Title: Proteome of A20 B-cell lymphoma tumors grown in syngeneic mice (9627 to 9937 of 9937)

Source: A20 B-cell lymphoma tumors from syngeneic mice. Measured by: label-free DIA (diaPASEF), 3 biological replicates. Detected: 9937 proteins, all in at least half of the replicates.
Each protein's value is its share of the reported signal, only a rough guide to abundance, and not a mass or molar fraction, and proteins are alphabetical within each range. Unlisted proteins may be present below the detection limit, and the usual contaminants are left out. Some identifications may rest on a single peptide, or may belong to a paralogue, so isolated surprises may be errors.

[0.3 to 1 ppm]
gene	protein
A2m	Alpha-2-macroglobulin-P
Abhd14a	Protein ABHD14A
Abtb1	Ankyrin repeat and BTB/POZ domain-containing protein 1
Acsm4	Acyl-coenzyme A synthetase ACSM4, mitochondrial
Acvr1b	Activin receptor type-1B
Adam3	A disintegrin and metallopeptidase domain 3
Adamts4	A disintegrin and metalloproteinase with thrombospondin motifs 4
Aff1	AF4/FMR2 family member 1
Alpl	Alkaline phosphatase, tissue-nonspecific isozyme
Ankrd33b	Ankyrin repeat domain-containing protein 33B
Arhgef18	Rho guanine nucleotide exchange factor 18
Arhgef40	Rho guanine nucleotide exchange factor 40
Arl4a	ADP-ribosylation factor-like protein 4A
Arl4c	ADP-ribosylation factor-like protein 4C
Armcx1	Armadillo repeat-containing X-linked protein 1
Atg10	Ubiquitin-like-conjugating enzyme ATG10
Bbs4	BBSome complex member BBS4
Bbs5	BBSome complex member BBS5
Bfsp2	Phakinin
Bmp10	Bone morphogenetic protein 10
Cadm3	Cell adhesion molecule 3
Caprin2	Caprin-2
Catsperg2	Cation channel sperm-associated auxiliary subunit gamma 2
Cby1	Protein chibby homolog 1
Ccdc18	Coiled-coil domain-containing protein 18
Cd209d	CD209 antigen-like protein D
Cd3g	T-cell surface glycoprotein CD3 gamma chain
Cecr2	Chromatin remodeling regulator CECR2
Chi3l1	Chitinase-3-like protein 1
Cnksr3	Connector enhancer of kinase suppressor of ras 3
Cobll1	Cordon-bleu protein-like 1
Crim1	Cysteine-rich motor neuron 1 protein
Csf1	Macrophage colony-stimulating factor 1
Cubn	Cubilin
Dapk1	Death-associated protein kinase 1
Dchs1	Protocadherin-16
Dll4	Delta-like protein 4
Dnaaf9	Dynein axonemal assembly factor 9
Dnajb5	DnaJ homolog subfamily B member 5
Dnajc28	DnaJ homolog subfamily C member 28
Dtx4	E3 ubiquitin-protein ligase DTX4
Dusp23	Dual specificity protein phosphatase 23
E2f2	Transcription factor E2F2
Ecscr	Endothelial cell-specific chemotaxis regulator
Ednra	Endothelin-1 receptor
Efcab7	EF-hand calcium-binding domain-containing protein 7
Egr1	Early growth response protein 1
Emcn	Endomucin
Emp1	Epithelial membrane protein 1
Etaa1	Ewing's tumor-associated antigen 1 homolog
Fat4	Protocadherin Fat 4
Fbxw4	F-box/WD repeat-containing protein 4
Fbxw5	F-box/WD repeat-containing protein 5
Flrt2	Leucine-rich repeat transmembrane protein FLRT2
Flt4	Vascular endothelial growth factor receptor 3
Fmo2	Dimethylaniline monooxygenase [N-oxide-forming] 2
Foxo3	Forkhead box protein O3
Fst	Follistatin
Fut4	Alpha-(1,3)-fucosyltransferase 4
Fuz	Protein fuzzy homolog
Gas6	Growth arrest-specific protein 6
Gkap1	G kinase-anchoring protein 1
Gp9	Platelet glycoprotein IX
Gpr35	G-protein coupled receptor 35
Grb7	Growth factor receptor-bound protein 7
Grem1	Gremlin-1
Gtf3c6	General transcription factor 3C polypeptide 6
Gulp1	PTB domain-containing engulfment adapter protein 1
Hbp1	HMG box-containing protein 1
Heg1	Protein HEG homolog 1
Homez	Homeobox and leucine zipper protein Homez
Hoxb6	Homeobox protein Hox-B6
Hsh2d	Hematopoietic SH2 domain-containing protein
Ilrun	Protein ILRUN
Ipmk	Inositol polyphosphate multikinase
Irs2	Insulin receptor substrate 2
Itgb2l	Integrin beta-2-like protein
Jcad	Junctional cadherin 5-associated protein
Katnal1	Katanin p60 ATPase-containing subunit A-like 1
Katnip	Katanin-interacting protein
Kcnh5	Voltage-gated delayed rectifier potassium channel KCNH5
Kcnu1	Potassium channel subfamily U member 1
Kctd21	BTB/POZ domain-containing protein KCTD21
Kiaa1328	Protein hinderin
Kiaa1671	Uncharacterized protein KIAA1671
Kif3c	Kinesin-like protein KIF3C
Kmt2c	Histone-lysine N-methyltransferase 2C
Lat	Linker for activation of T-cells family member 1
Lcor	Ligand-dependent corepressor
Lef1	Lymphoid enhancer-binding factor 1
Leng9	Leukocyte receptor cluster member 9
Lgals7	Galectin-7
Lhx4	LIM/homeobox protein Lhx4
Lmod1	Leiomodin-1
Lpin3	Phosphatidate phosphatase LPIN3
Magi3	Membrane-associated guanylate kinase, WW and PDZ domain-containing protein 3
Maml1	Mastermind-like protein 1
Mark4	MAP/microtubule affinity-regulating kinase 4
Mb	Myoglobin
Mcf2l	Guanine nucleotide exchange factor DBS
Mettl23	Histone-arginine methyltransferase METTL23
Mid1	E3 ubiquitin-protein ligase Midline-1
Milr1	Allergin-1
Mmgt2	Membrane magnesium transporter 2
Mtss2	Protein MTSS 2
Mxra8	Matrix remodeling-associated protein 8
Naa60	N-alpha-acetyltransferase 60
Nbea	Neurobeachin
Negr1	Neuronal growth regulator 1
Nfib	Nuclear factor 1 B-type
Ngfr	Tumor necrosis factor receptor superfamily member 16
Nhsl2	NHS-like protein 2
Nipa1	Magnesium transporter NIPA1
Nlrp4c	NACHT, LRR and PYD domains-containing protein 4C
Nol3	Nucleolar protein 3
Nostrin	Nostrin
Npnt	Nephronectin
Nuak1	NUAK family SNF1-like kinase 1
Oas2	2'-5'-oligoadenylate synthase 2
Olfml2b	Olfactomedin-like protein 2B
Osbpl10	Oxysterol-binding protein-related protein 10
P01662	Ig kappa chain V-III region ABPC 22/PC 9245
P04940	Ig kappa chain V-VI region NQ2-17.4.1
Paqr7	Membrane progestin receptor alpha
Pcdh12	Protocadherin-12
PcgF3	Polycomb group RING finger protein 3
Phf13	PHD finger protein 13
Phlda3	Pleckstrin homology-like domain family A member 3
Phyhipl	Phytanoyl-CoA hydroxylase-interacting protein-like
Pigr	Polymeric immunoglobulin receptor
Pilra	Paired immunoglobulin-like type 2 receptor alpha
Pimreg	Protein PIMREG
Plcl1	Inactive phospholipase C-like protein 1
Plxnc1	Plexin-C1
Ppp1r16a	Protein phosphatase 1 regulatory subunit 16A
Ptms	Parathymosin
Rab11fip3	Rab11 family-interacting protein 3
Ramp2	Receptor activity-modifying protein 2
Rbis	Ribosomal biogenesis factor
Reck	Reversion-inducing cysteine-rich protein with Kazal motifs
Retn	Resistin
Rps6ka6	Ribosomal protein S6 kinase alpha-6
Rsad1	Radical S-adenosyl methionine domain-containing protein 1, mitochondrial
Scoc	Short coiled-coil protein
Scube3	Signal peptide, CUB and EGF-like domain-containing protein 3
Serpini1	Neuroserpin
Sh2d5	SH2 domain-containing protein 5
Shroom2	Protein Shroom2
Shroom4	Protein Shroom4
Siglec12	Sialic acid-binding Ig-like lectin 12
Slc16a6	Monocarboxylate transporter 7
Slc4a4	Electrogenic sodium bicarbonate cotransporter 1
Slc67a1	Solute carrier family 22 member 18
Slc9b2	Sodium/hydrogen exchanger 9B2
Slc9c1	Solute carrier family 9 member C1
Smim1	Small integral membrane protein 1
Smim11	Small integral membrane protein 11
Socs6	Suppressor of cytokine signaling 6
St8sia6	Alpha-2,8-sialyltransferase 8F
Steap2	Metalloreductase STEAP2
Stk35	Serine/threonine-protein kinase 35
Sync	Syncoilin
Taf13	Transcription initiation factor TFIID subunit 13
Tef	Thyrotroph embryonic factor
Tepsin	AP-4 complex accessory subunit Tepsin
Tet2	Methylcytosine dioxygenase TET2
Tex9	Testis-expressed protein 9
Thap1	THAP domain-containing protein 1
Tmbim1	Protein lifeguard 3
Tmem71	Transmembrane protein 71
Tnfrsf4	Tumor necrosis factor receptor superfamily member 4
Tpsab1	Tryptase
Trim66	Tripartite motif-containing protein 66
Trip6	Thyroid receptor-interacting protein 6
Tyro3	Tyrosine-protein kinase receptor TYRO3
Tyrobp	TYRO protein tyrosine kinase-binding protein
Ufsp1	Ufm1-specific protease 1
Unc45b	Protein unc-45 homolog B
Usp2	Ubiquitin carboxyl-terminal hydrolase 2
Vangl2	Vang-like protein 2
Vash1	Tubulinyl-Tyr carboxypeptidase 1
Vegfa	Vascular endothelial growth factor A, long form
Vgll4	Transcription cofactor vestigial-like protein 4
Zbtb17	Zinc finger and BTB domain-containing protein 17
Zbtb3	Zinc finger and BTB domain-containing protein 3
Zbtb5	Zinc finger and BTB domain-containing protein 5
Zc3h6	Zinc finger CCCH domain-containing protein 6
Zdhhc9	Palmitoyltransferase ZDHHC9
Zfand2a	AN1-type zinc finger protein 2A
Zfp14	Zinc finger protein 14
Zfp37	Zinc finger protein 37
Zfpm1	Zinc finger protein ZFPM1
Znf32	Zinc finger protein 32
Znf445	Zinc finger protein 445
Znf827	Zinc finger protein 827

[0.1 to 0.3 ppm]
gene	protein_name
Ackr3	Atypical chemokine receptor 3
Acnat1	Acyl-coenzyme A amino acid N-acyltransferase 1
Atf4	Cyclic AMP-dependent transcription factor ATF-4
Atp5mc1	ATP synthase F(0) complex subunit C1, mitochondrial
Aurkc	Aurora kinase C
Bik	Bcl-2-interacting killer
Bmper	BMP-binding endothelial regulator protein
Boc	Brother of CDO
Cep57	Centrosomal protein of 57 kDa
Corin	Atrial natriuretic peptide-converting enzyme
Csrnp2	Cysteine/serine-rich nuclear protein 2
Ctnna3	Catenin alpha-3
Cxxc5	CXXC-type zinc finger protein 5
Dct	L-dopachrome tautomerase
Dedd	Death effector domain-containing protein
Disp2	Protein dispatched homolog 2
Dyrk1b	Dual specificity tyrosine-phosphorylation-regulated kinase 1B
Elfn2	Protein phosphatase 1 regulatory subunit 29
Fkbp6	Inactive peptidyl-prolyl cis-trans isomerase FKBP6
Fosl1	Fos-related antigen 1
Foxa2	Hepatocyte nuclear factor 3-beta
Frmd3	FERM domain-containing protein 3
Gpc3	Glypican-3
Gpr65	G-protein coupled receptor 65
Habp4	Intracellular hyaluronan-binding protein 4
Hamp	Hepcidin
Hipk3	Homeodomain-interacting protein kinase 3
Hivep1	Zinc finger protein 40
Hlx	H2.0-like homeobox protein
Ikzf2	Zinc finger protein Helios
Jam2	Junctional adhesion molecule B
Kctd2	BTB/POZ domain-containing protein KCTD2
Kif5a	Kinesin heavy chain isoform 5A
Klhl28	Kelch-like protein 28
Lims2	LIM and senescent cell antigen-like-containing domain protein 2
Lrrc32	Transforming growth factor beta activator LRRC32
Lynx1	Ly-6/neurotoxin-like protein 1
Mapk6	Mitogen-activated protein kinase 6
Mcm9	DNA helicase MCM9
Mfap4	Microfibril-associated glycoprotein 4
Mmrn1	Multimerin-1
Myo15a	Unconventional myosin-XV
Nat8f2	N-acetyltransferase family 8 member 2
Neil2	Endonuclease 8-like 2
Nek8	Serine/threonine-protein kinase Nek8
Nova1	RNA-binding protein Nova-1
Nsun3	tRNA (cytosine(34)-C(5))-methyltransferase, mitochondrial
Obscn	Obscurin
Palb2	Partner and localizer of BRCA2
Pappa	Pappalysin-1
Pid1	PTB-containing, cubilin and LRP1-interacting protein
Plscr2	Phospholipid scramblase 2
Porcn	Protein-serine O-palmitoleoyltransferase porcupine
Prex2	Phosphatidylinositol 3,4,5-trisphosphate-dependent Rac exchanger 2 protein
Ptprt	Receptor-type tyrosine-protein phosphatase T
Pxmp2	Peroxisomal membrane protein 2
Q8K207	Uncharacterized protein C1orf21 homolog
Rasl12	Ras-like protein family member 12
Rbak	RB-associated KRAB zinc finger protein
Ribc2	RIB43A-like with coiled-coils protein 2
Sbspon	Somatomedin-B and thrombospondin type-1 domain-containing protein
Septin3	Neuronal-specific septin-3
Slc19a3	Thiamine transporter 2
Slc24a4	Sodium/potassium/calcium exchanger 4
Slc27a6	Long-chain fatty acid transport protein 6
Slc39a4	Zinc transporter ZIP4
Slc4a8	Electroneutral sodium bicarbonate exchanger 1
Slc50a1	Sugar transporter SWEET1
Snn	Stannin
Spata13	Spermatogenesis-associated protein 13
Spire2	Protein spire homolog 2
Sprtn	DNA-dependent metalloprotease SPRTN
Stxbp5l	Syntaxin-binding protein 5-like
Syce2	Synaptonemal complex central element protein 2
Syde1	Rho GTPase-activating protein SYDE1
Syn2	Synapsin-2
Tctn3	Tectonic-3
Tdrd12	Putative ATP-dependent RNA helicase TDRD12
Themis	Protein THEMIS
Tmod2	Tropomodulin-2
Trmo	tRNA (adenine(37)-N6)-methyltransferase
Ttbk2	Tau-tubulin kinase 2
Usp26	Ubiquitin carboxyl-terminal hydrolase 26
Vopp1	WW domain binding protein VOPP1
Wbp1l	WW domain binding protein 1-like
Wsb1	WD repeat and SOCS box-containing protein 1
Zbtb41	Zinc finger and BTB domain-containing protein 41
Znf436	Zinc finger protein 436
Zscan12	Zinc finger and SCAN domain-containing protein 12
Zscan20	Zinc finger and SCAN domain-containing protein 20

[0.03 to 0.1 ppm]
gene_name	name
Aspg	60 kDa lysophospholipase
Ccdc39	Coiled-coil domain-containing protein 39
Dnai3	Dynein axonemal intermediate chain 3
Fam53a	Protein FAM53A
Gchfr	GTP cyclohydrolase 1 feedback regulatory protein
Grhl2	Grainyhead-like protein 2 homolog
Has2	Hyaluronan synthase 2
Kcnk18	Potassium channel subfamily K member 18
Klrg1	Killer cell lectin-like receptor subfamily G member 1
Mt3	Metallothionein-3
Naip1	Baculoviral IAP repeat-containing protein 1a
Nell2	Protein kinase C-binding protein NELL2
Nrip1	Nuclear receptor-interacting protein 1
Nwd1	NACHT domain- and WD repeat-containing protein 1
Rhobtb2/Rhobtb1	Rho-related BTB domain-containing protein 2
Tbpl2	TATA box-binding protein-like 2
Tekt2	Tektin-2
Znf271	Zinc finger protein 271
Znf423	Zinc finger protein 423
Zswim7	Zinc finger SWIM domain-containing protein 7

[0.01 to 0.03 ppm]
gene	description
Dclre1a	DNA cross-link repair 1A protein
Eomes	Eomesodermin homolog
Leg1	Protein LEG1 homolog
Slc6a15	Sodium-dependent neutral amino acid transporter B(0)AT2
Tektl1	Tektin-like protein 1

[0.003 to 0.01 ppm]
id	description
Q9D8L0	Uncharacterized protein C11orf52 homolog